## Afdn (Afadin), Mus musculus [Q9QZQ1] (entries 1 to 218 of 437)

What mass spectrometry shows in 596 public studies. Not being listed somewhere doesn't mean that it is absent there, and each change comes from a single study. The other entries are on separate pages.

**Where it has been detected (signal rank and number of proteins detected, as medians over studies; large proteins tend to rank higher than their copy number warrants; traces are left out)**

ML-1 cells — rank 200 of 7000 (1 study)
embryo head — rank 240 of 7400 (1 study)
colon epithelium (Mus musculus with Citrobacter rodentium) — rank 260 of 6300 (1 study)
cortical astrocytes — rank 290 of 6500 (1 study)
cortico-hippocampal neurons — rank 230 of 3800 (1 study)
NSC-34 cells — rank 310 of 6300 (1 study)
mini-oocytes — rank 310 of 6000 (1 study)
cortical neurons (Mus musculus with West Nile virus) — rank 300 of 4800 (1 study)
B16 cells — rank 340 of 5600 (1 study)
forebrain — rank 450 of 7600 (1 study)
LLC cells — rank 390 of 5500 (1 study)
KP-1 cells — rank 320 of 3600 (1 study)
LM3 cells — rank 420 of 5800 (1 study)
full-grown oocytes — rank 340 of 3200 (2 studies, 290 to 390)
anterior presomitic mesoderm — rank 530 of 7500 (1 study)
B16-F10 cells — rank 530 of 7400 (1 study)
germinal vesicle oocytes — rank 380 of 3800 (2 studies, 240 to 520)
somites — rank 550 of 7500 (1 study)
podocytes — rank 550 of 7400 (1 study)
glomerular endothelial cells — rank 410 of 4000 (1 study)
E0771 cells — rank 550 of 6000 (1 study)
colon epithelial cells — rank 500 of 4700 (5 studies, 210 to 1200)
liver sinusoidal endothelial cells — rank 590 of 6500 (1 study)
spinal cord neural stem cells — rank 540 of 5400 (1 study)
glomeruli — rank 780 of 9700 (1 study)
MII oocytes — rank 500 of 3800 (4 studies, 350 to 1100)
posterior presomitic mesoderm — rank 700 of 7400 (1 study)
spermatogonia — rank 630 of 5900 (2 studies, 380 to 880)
thalamus — rank 780 of 8800 (1 study)
retinal progenitor cells — rank 570 of 4700 (1 study)
lung fibroblasts — rank 720 of 7100 (1 study)
hepatoma cells — rank 800 of 8600 (1 study)
KPK cells — rank 520 of 3700 (1 study)
spermatocytes — rank 730 of 7000 (1 study)
bEnd.3 cells — rank 730 of 5300 (2 studies, 500 to 960)
intestinal epithelial cells — rank 870 of 7300 (1 study)
kidney medullary cells — rank 670 of 4200 (1 study)
oocytes — rank 480 of 2000 (8 studies, middle half 180 to 660)
late 2-cell embryo — rank 790 of 5200 (2 studies, 540 to 1000)
late 1-cell embryo — rank 800 of 5200 (2 studies, 510 to 1100)
embryo — rank 820 of 5400 (2 studies, 770 to 860)
cultured hippocampal neurons — rank 740 of 4400 (1 study)
cortical neurons — rank 810 of 5200 (8 studies, middle half 460 to 990)
mIMCD-3 cells — rank 800 of 5100 (2 studies, 760 to 840)
heart left ventricle — rank 800 of 5000 (3 studies, 620 to 1800)
pancreatic cancer cells — rank 960 of 7100 (1 study)
iKras PDAC cells — rank 820 of 5100 (1 study)
lung — rank 890 of 5700 (19 studies, middle half 660 to 1400)
lung tumor — rank 850 of 5000 (2 studies, 770 to 920)
prefrontal cortex — rank 900 of 5600 (4 studies, 590 to 2700)
alveolar type 2 cells — rank 750 of 3700 (1 study)
1-cell embryo — rank 550 of 2000 (2 studies, 450 to 660)
NIH-3T3 cells — rank 870 of 4900 (7 studies, 550 to 1300)
diaphragm — rank 1000 of 6100 (1 study)
Th17 cells — rank 1000 of 6000 (1 study)
CLU177 cells — rank 840 of 4100 (1 study)
neocortex — rank 950 of 5100 (1 study)
primary neurons — rank 1300 of 9200 (1 study)
embryonic cerebral cortex — rank 1000 of 6200 (2 studies, 740 to 1300)
head — rank 1000 of 5800 (1 study)
2-cell embryo — rank 590 of 1800 (2 studies, 480 to 700)
medial prefrontal cortex — rank 680 of 2400 (1 study)
mesangial cells — rank 820 of 3500 (1 study)
4-cell embryo — rank 590 of 1700 (4 studies, 500 to 710)
gonadal white adipocytes — rank 1200 of 7600 (1 study)
lung adenocarcinoma cells — rank 1100 of 5500 (1 study)
gastruloids — rank 1000 of 5000 (1 study)
brain endothelial cells — rank 870 of 3700 (6 studies, 320 to 1400)
visceral adipose tissue — rank 1200 of 6300 (2 studies, 730 to 1600)
blastocyst — rank 970 of 4300 (4 studies, 740 to 1100)
neural progenitor cells — rank 1000 of 4600 (2 studies, 140 to 1900)
epididymal white adipose tissue — rank 1100 of 5500 (4 studies, 1000 to 2200)
intestinal crypts — rank 920 of 3800 (2 studies, 720 to 1100)
nucleus pulposus — rank 1000 of 4300 (1 study)
tenocytes — rank 1200 of 6200 (1 study)
pancreatic epithelial cells — rank 1200 of 5400 (1 study)
immortalized bone marrow-derived macrophages — rank 1100 of 5100 (3 studies, 72 to 2900)
neural stem cells — rank 1000 of 4000 (3 studies, 190 to 1500)
cardiac endothelial cells — rank 750 of 2100 (1 study)
pluripotent stem cells — rank 1400 of 7000 (1 study)
lens — rank 910 of 3100 (2 studies, 840 to 990)
GT1-7 cells — rank 1000 of 3700 (1 study)
8-cell embryo — rank 720 of 1900 (4 studies, 520 to 780)
metaphase II oocytes — rank 670 of 1600 (1 study)
distal colon — rank 1300 of 6000 (1 study)
subcutaneous adipose tissue — rank 1300 of 6200 (2 studies, 1100 to 1500)
colon (Mus musculus with Citrobacter rodentium) — rank 1200 of 4700 (1 study)
N9 microglia — rank 1300 of 6300 (1 study)
large intestine — rank 1500 of 7300 (1 study)
gastric epithelial cells — rank 1100 of 4400 (1 study)
kidney glomerulus — rank 1600 of 8800 (1 study)
hepatocytes — rank 1300 of 5300 (4 studies, 450 to 2100)
paw skin — rank 1500 of 6900 (2 studies, 1100 to 1800)
AML12 cells — rank 1300 of 5600 (2 studies, 1300 to 1400)
cerebral cortex — rank 1300 of 5000 (13 studies, middle half 1000 to 1600)
reprogrammed hepatocytes — rank 1100 of 3800 (1 study)
MutuDC cells — rank 1400 of 6400 (1 study)
hippocampal neurons — rank 1500 of 7300 (2 studies, 1400 to 1700)
dorsal root ganglion — rank 1600 of 7900 (3 studies, 750 to 3100)
mammary tumor cells — rank 930 of 2700 (1 study)
orthotopic ovarian tumor — rank 550 of 930 (1 study)
gonadal adipose tissue — rank 1500 of 6400 (1 study)
proximal colon — rank 1400 of 5900 (1 study)
embryonic stem cells — rank 1300 of 5000 (25 studies, middle half 880 to 1800)
Hepa 1-6 cells — rank 1600 of 7800 (1 study)
cortical GFP-negative cells — rank 1300 of 4700 (1 study)
liver endothelial cells — rank 1200 of 4100 (1 study)
ileum — rank 1500 of 6100 (1 study)
adipose tissue — rank 1500 of 6500 (1 study)
muscle-tendon junction — rank 1100 of 3400 (1 study)
sublingual gland — rank 1200 of 3900 (1 study)
subcutaneous white adipose tissue — rank 1500 of 6100 (3 studies, 1200 to 3100)
dentate gyrus — rank 1200 of 3800 (2 studies, 1100 to 1200)
lung tumor-derived cells — rank 810 of 1800 (1 study)
neural retina — rank 1500 of 6200 (2 studies, 1200 to 1800)
submandibular gland — rank 1200 of 3900 (1 study)
CGR8 cells — rank 1500 of 6000 (1 study)
cortical projection neurons — rank 730 of 1400 (1 study)
fibroblasts — rank 1600 of 6400 (2 studies, 1300 to 1900)
cerebral microvessels — rank 950 of 2300 (1 study)
intestinal organoids — rank 1300 of 4600 (3 studies, 920 to 2000)
retina — rank 1300 of 4500 (11 studies, middle half 940 to 1800)
skin — rank 1500 of 5400 (2 studies, 1000 to 1900)
MEF cells — rank 1400 of 5100 (1 study)
brown adipose tissue — rank 1400 of 4700 (7 studies, 630 to 1900)
morula — rank 1000 of 2400 (4 studies, 820 to 1900)
olfactory bulb — rank 1500 of 5200 (2 studies, 750 to 2200)
cancer-associated fibroblasts — rank 1500 of 5500 (1 study)
pancreatic cancer organoids — rank 1500 of 5100 (1 study)
inhibitory forebrain neurons — rank 1300 of 3800 (1 study)
ovary — rank 1800 of 6900 (2 studies, 1700 to 1800)
brain — rank 1500 of 5100 (39 studies, middle half 1000 to 2200)
skin fibroblasts — rank 1600 of 5400 (1 study)
frontal cortex — rank 1600 of 5400 (2 studies, 1100 to 2100)
intestine — rank 1900 of 7600 (3 studies, 980 to 2400)
heart — rank 1500 of 4400 (23 studies, middle half 1100 to 2000)
mixed forebrain culture — rank 1300 of 3300 (1 study)
embryonic fibroblasts — rank 1700 of 5500 (23 studies, middle half 960 to 2200)
kidney — rank 1600 of 5500 (20 studies, middle half 1300 to 2300)
RAW264.7 cells — rank 1600 of 4900 (5 studies, 670 to 2600)
left ventricle — rank 1600 of 4800 (5 studies, 1000 to 1900)
oocytes and preimplantation embryos — rank 1200 of 2600 (1 study)
liver — rank 1700 of 5200 (71 studies, middle half 1100 to 2100)
EpH4 cells — rank 990 of 1800 (1 study)
right ventricle — rank 1700 of 4900 (3 studies, 1400 to 1900)
Neuro-2a cells — rank 2000 of 6900 (3 studies, 860 to 2000)
fetal liver HSPCs — rank 1500 of 3800 (1 study)
TtT/GF cells — rank 1100 of 2000 (1 study)
glomerulus — rank 1600 of 4200 (5 studies, 1100 to 1700)
cortical cultures — rank 1200 of 2700 (2 studies, 680 to 1800)
hippocampus — rank 1600 of 4400 (37 studies, middle half 1100 to 2000)
striatum — rank 1800 of 5700 (7 studies, 120 to 2900)
midbrain — rank 1800 of 5100 (1 study)
cardiac outflow tract — rank 2000 of 6200 (1 study)
cerebellum — rank 1900 of 5700 (8 studies, middle half 1700 to 2200)
jejunum — rank 1800 of 5400 (3 studies, 1500 to 2100)
spinal cord stem cell cultures — rank 1800 of 4900 (1 study)
RIL-175 cells — rank 1100 of 1900 (1 study)
tendon — rank 1500 of 3600 (1 study)
lens fiber cells — rank 1200 of 2300 (1 study)
skeletal muscle — rank 1600 of 3800 (9 studies, middle half 1100 to 2400)
cortex — rank 1700 of 4200 (1 study)
pancreatic islets — rank 2000 of 5900 (5 studies, 870 to 2200)
left atrium — rank 1900 of 5300 (2 studies)
colon crypt stem cells — rank 1000 of 1600 (1 study)
MPC3 cells — rank 1300 of 2500 (1 study)
small cell lung cancer cells — rank 2000 of 5700 (1 study)
corpus callosum — rank 1900 of 5100 (2 studies, 1400 to 2400)
cortical cultures (Mus musculus with Human alphaherpesvirus 1) — rank 1700 of 4100 (1 study)
right atrium — rank 2000 of 5500 (2 studies, 1900 to 2000)
primary hepatocytes — rank 1900 of 4900 (2 studies, 1600 to 2200)
colon — rank 1800 of 4400 (8 studies, middle half 1600 to 2200)
cardiomyocytes — rank 2000 of 5800 (2 studies, 1100 to 3000)
kidney tubules — rank 2100 of 6100 (2 studies)
round spermatids — rank 2100 of 6100 (2 studies, 1400 to 2900)
testis — rank 2300 of 7200 (5 studies, 1500 to 3100)
Paneth cells (Mus musculus with Salmonella enterica) — rank 1800 of 4600 (1 study)
C2C12 cells — rank 2300 of 7200 (1 study)
colon absorptive progenitor cells — rank 1100 of 1600 (1 study)
ventral tegmental area — rank 1600 of 3200 (1 study)
hypothalamus — rank 2200 of 6300 (5 studies, 1300 to 2600)
lung neutrophils — rank 1700 of 3800 (1 study)
Paneth cells — rank 1900 of 4600 (1 study)
Pfa1 cells — rank 1800 of 4100 (1 study)
neuroblastoma tumor — rank 2500 of 8200 (2 studies, 2300 to 2800)
cytotoxic T cells — rank 2300 of 6800 (2 studies, 2200 to 2400)
circle of Willis — rank 1800 of 4000 (1 study)
small intestine — rank 2200 of 6000 (2 studies, 1500 to 3000)
stomach — rank 2500 of 7700 (3 studies, 1600 to 2700)
muscle — rank 1700 of 3500 (2 studies, 1400 to 2100)
cecum — rank 1900 of 4200 (1 study)
soleus muscle — rank 2000 of 4800 (5 studies, 720 to 3200)
small intestine epithelium — rank 1900 of 4200 (2 studies, 1400 to 2500)
bone marrow-derived macrophages — rank 2200 of 5600 (8 studies, middle half 2100 to 2400)
muscle stem cells — rank 2300 of 5900 (2 studies, 1700 to 2900)
pancreas — rank 2600 of 7400 (2 studies, 2400 to 2800)
nucleus accumbens — rank 2200 of 5400 (1 study)
spleen — rank 2600 of 7400 (8 studies, middle half 1700 to 4600)
renal proximal tubule cells — rank 1400 of 2000 (1 study)
cerebrospinal fluid — rank 1600 of 2800 (1 study)
gastrocnemius muscle — rank 2000 of 4100 (3 studies, 1400 to 2900)
pericytes — rank 2200 of 5000 (1 study)
saliva — rank 1600 of 2700 (1 study)
tibialis anterior muscle — rank 1800 of 3000 (1 study)
spinal cord — rank 2500 of 5300 (2 studies, 2200 to 2700)
mast cells — rank 2800 of 6600 (1 study)
sciatic nerve — rank 2900 of 7000 (3 studies, 1800 to 3200)
MIN6 cells — rank 2700 of 5600 (2 studies, 1700 to 3700)
RAW264.7 cells (Mus musculus with Streptococcus suis) — rank 1900 of 2800 (1 study)
quadriceps muscle — rank 2400 of 4200 (2 studies, 1600 to 3100)
aorta — rank 2500 of 4600 (2 studies, 2000 to 2900)
BV-2 cells — rank 2900 of 6100 (4 studies, 1200 to 3200)
brainstem — rank 2700 of 5000 (2 studies, 1900 to 3400)
osteoclasts — rank 2300 of 3400 (1 study)
astrocytes — rank 3200 of 6800 (2 studies, 2400 to 4000)
lymph node T cells — rank 3200 of 7000 (1 study)
C2C12 myotubes — rank 2800 of 5300 (2 studies, 2100 to 3600)
mammary xenograft tumor (Homo sapiens with Mus musculus) — rank 3700 of 8100 (1 study)